## PE 16:0_20:5

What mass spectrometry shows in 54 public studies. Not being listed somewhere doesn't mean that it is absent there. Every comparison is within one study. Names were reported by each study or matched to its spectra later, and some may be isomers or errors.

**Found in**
* liver (Mus musculus) — 7 studies
* blood plasma (Homo sapiens) — 4 studies
* heart (Mus musculus) — 3 studies
* blood plasma (Mus musculus) — 3 studies
* A549 cells (Homo sapiens) — 2 studies
* left ventricle (Homo sapiens) — 2 studies
* Hep3B cells (Homo sapiens) — 2 studies
* brain (Mus musculus) — 2 studies
* CD8+ T cells (Mus musculus) — 2 studies
* 17CM98 cells (Canis lupus familiaris) — 1 study
* Abram cells (Canis lupus familiaris) — 1 study
* Angus cells (Canis lupus familiaris) — 1 study
* Bliley cells (Canis lupus familiaris) — 1 study
* C2 cells (Canis lupus familiaris) — 1 study
* CML10C2 cells (Canis lupus familiaris) — 1 study
* CML6M cells (Canis lupus familiaris) — 1 study
* CMT12 cells (Canis lupus familiaris) — 1 study
* CMT27 cells (Canis lupus familiaris) — 1 study
* CTAC cells (Canis lupus familiaris) — 1 study
* Cindy-HSA cells (Canis lupus familiaris) — 1 study
* D17 cells (Canis lupus familiaris) — 1 study
* DH82 cells (Canis lupus familiaris) — 1 study
* Den-HSA cells (Canis lupus familiaris) — 1 study
* HMPOS cells (Canis lupus familiaris) — 1 study
* Kinsey cells (Canis lupus familiaris) — 1 study
* McKinley cells (Canis lupus familiaris) — 1 study
* Moresco cells (Canis lupus familiaris) — 1 study
* Nike cells (Canis lupus familiaris) — 1 study
* OS24 cells (Canis lupus familiaris) — 1 study
* OSA8 cells (Canis lupus familiaris) — 1 study
* PARKS cells (Canis lupus familiaris) — 1 study
* SB cells (Canis lupus familiaris) — 1 study
* STSA-1 cells (Canis lupus familiaris) — 1 study
* Tyler1 cells (Canis lupus familiaris) — 1 study
* Tyler2 cells (Canis lupus familiaris) — 1 study
* skeletal muscle (Danio rerio) — 1 study
* whole body (Haemonchus contortus) — 1 study
* HEK293 cells (Homo sapiens) — 1 study
* dried blood spots (Homo sapiens) — 1 study
* blood serum (Homo sapiens) — 1 study
* K562 cells (Homo sapiens) — 1 study
* iPSC-derived cardiomyocytes (Homo sapiens) — 1 study
* subcutaneous adipose tissue (Homo sapiens) — 1 study
* visceral adipose tissue (Homo sapiens) — 1 study
* A375 cells (Homo sapiens) — 1 study
* A549 cells (Homo sapiens with Rickettsia parkeri) — 1 study
* aortic valve (Homo sapiens) — 1 study
* MCF-7 cells (Homo sapiens) — 1 study
* T-47D cells (Homo sapiens) — 1 study
* blood (Homo sapiens) — 1 study
* RCC4 cells (Homo sapiens) — 1 study
* HT-1080 cells (Homo sapiens) — 1 study
* adipocyte spheroids (Homo sapiens) — 1 study
* MCF10A cells (Homo sapiens) — 1 study
* liver (Macaca fascicularis) — 1 study
* blood serum (Macaca fascicularis) — 1 study
* hepatic portal vein serum (Macaca fascicularis) — 1 study
* adrenal gland (Mus musculus) — 1 study
* brown adipose tissue (Mus musculus) — 1 study
* ear skin (Mus musculus) — 1 study
* eye (Mus musculus) — 1 study
* feces (Mus musculus) — 1 study
* kidney (Mus musculus) — 1 study
* skeletal muscle (Mus musculus) — 1 study
* small intestine (Mus musculus) — 1 study
* testis (Mus musculus) — 1 study
* white adipose tissue (Mus musculus) — 1 study
* bone marrow-derived macrophages (Mus musculus) — 1 study
* retina (Mus musculus) — 1 study
* embryonic fibroblasts (Mus musculus) — 1 study
* lung airways (Mus musculus) — 1 study
* lung (Mus musculus) — 1 study
* lung (Mus musculus with Mycobacterium tuberculosis) — 1 study
* heart ventricle (Mus musculus) — 1 study
* blood serum (Mus musculus) — 1 study
* white adipose tissue (Myotis lucifugus) — 1 study
* blood serum (Rattus norvegicus) — 1 study
* kidney (Rattus norvegicus) — 1 study
* lung (Rattus norvegicus) — 1 study
* liver (Rattus norvegicus) — 1 study
* optic chiasm (Xenopus laevis) — 1 study
* optic tectum (Xenopus laevis) — 1 study

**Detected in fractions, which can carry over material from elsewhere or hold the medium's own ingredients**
* skeletal muscle, mitochondria (Homo sapiens) — 1 study
* heart, mitochondria (Mus musculus) — 1 study
* kidney cortex, mitochondria (Rattus norvegicus) — 1 study

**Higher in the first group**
* adipose tissue of wild-caught male Mozambique tilapia from Loskop Dam | pansteatitis vs healthy, in males | 2.4-fold (n=9)
* adrenal gland of 8-10 week old male C57BL/6J mice | Fads2 knockout vs wild type | 4.7-fold (n=3)
* bone marrow-derived macrophages differentiated in culture from C57BL/6J mice | TLR2 ligand (24 h) vs untreated | 2.2-fold (n=4)
* bone marrow-derived macrophages differentiated in culture from C57BL/6J mice | TLR7 ligand (24 h) vs untreated | 2.9-fold (n=4)
* bone marrow-derived macrophages differentiated in culture from C57BL/6J mice | TLR9 ligand (24 h) vs untreated | 2.9-fold (n=4)
* bone marrow-derived macrophages differentiated in culture from C57BL/6J mice | TLR2 ligand (48 h) vs untreated | 5.1-fold (n=4); this study has 3 more such comparisons
* brain of 8-10 week old male C57BL/6J mice | Fads2 knockout vs wild type | 3.2-fold (n=3)
* brown adipose tissue of 8-10 week old male C57BL/6J mice | Fads2 knockout vs wild type | 3.6-fold (n=3)
* activated OT-I CD8+ T cells from mice expanded in culture | phosphoethanolamine (1 day) vs control medium | 2.9-fold (n=5)
* ear skin of 8-10 week old male C57BL/6J mice | Fads2 knockout vs wild type | 2.2-fold (n=3)
* eye of 8-10 week old male C57BL/6J mice | Fads2 knockout vs wild type | 2.4-fold (n=3)
* ventricles of 26-week-old female mice | dilated cardiomyopathy vs non-transgenic, both on standard chow | 1.9-fold (n=8)
* kidney of 8-10 week old male C57BL/6J mice | Fads2 knockout vs wild type | 3.4-fold (n=3)
* liver of 8-10 week old male C57BL/6J mice | Fads2 knockout vs wild type | 1.9-fold (n=3)
* liver of adult male F344 rats | 8 weeks of endurance training vs sedentary control | 1.6-fold (n=5)
* liver of female fat-1 transgenic mice fed a high-fat diet | ethanol binge (5 g/kg, 9 h) vs saline, fat-1 mice on a high-fat diet | 2.2-fold (n=7)
* human MCF-10A mammary epithelial cells | omega-6/omega-3 ratio 1:2 vs 1:1 supplementation, in wild-type cells | 1.5-fold (n=5)
* human MCF-7 breast cancer cells | giredestrant (14 days) vs DMSO | 1.7-fold (n=4)
* skeletal muscle of 8-10 week old male C57BL/6J mice | Fads2 knockout vs wild type | 3.1-fold (n=3)
* human T-47D breast cancer cells | palbociclib (200 nM, 7 days) vs DMSO | 1.7-fold (n=4)
* human T-47D breast cancer cells | giredestrant plus palbociclib (7 days) vs DMSO | 2.7-fold (n=4)
* testis of 8-10 week old male C57BL/6J mice | Fads2 knockout vs wild type | 2.4-fold (n=3)
* tongue epithelial tissue of oral cancer patients | oral squamous cell carcinoma vs healthy contralateral tongue tissue | 4.9-fold (n=10)

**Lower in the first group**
* blood plasma of 26-week-old female mice | alkylglycerol diet vs standard chow, in dilated cardiomyopathy | 1.7-fold (n=7)
* blood plasma of 26-week-old female mice | alkylglycerol diet vs standard chow, in non-transgenic mice | 2.1-fold (n=11)
* blood plasma of 26-week-old male mice | alkylglycerol diet vs standard chow, in dilated cardiomyopathy | 1.5-fold (n=8)
* blood plasma of adult human donors | diabetic kidney disease vs healthy control | 1.6-fold (n=15)
* peripheral blood serum of aged male cynomolgus macaques | high-fat high-sugar diet vs chow diet control | 4.2-fold (n=3)
* serum of female C57BL/6J mice bearing subcutaneous tumors | low-fiber purified diet vs chow, both with anti-PD-1 | 2.5-fold (n=8)
* bone marrow-derived macrophages differentiated in culture from C57BL/6J mice | TLR3 ligand (24 h) vs untreated | 1.6-fold (n=4)
* activated splenic naive CD8+ T cells from male C57BL/6J mice, cultured with anti-CD3, anti-CD28 and IL-2 for 24 h | G6pd knockout vs G6pd control | 4-fold (n=3)
* ventricles of 26-week-old male mice | alkylglycerol diet vs standard chow, in non-transgenic mice | 1.9-fold (n=7)
* human Hep3B cells expressing wild-type PNPLA3 | oleic acid (24 h) vs basal medium, in wild-type PNPLA3 cells | 2.8-fold (n=12)
* human Hep3B cells expressing PNPLA3(I148M) | oleic acid (24 h) vs basal medium, in PNPLA3(I148M) cells | 2.9-fold (n=12)
* liver of adult male mice | chronic 10% CCl4 vs olive oil control | 1.7-fold (n=6)
* human MCF-10A mammary epithelial cells | omega-6/omega-3 ratio 10:1 vs 1:1 supplementation, in wild-type cells | 2.9-fold (n=5)
* human MCF-7 breast cancer cells | giredestrant plus palbociclib (7 days) vs DMSO | 1.6-fold (n=4)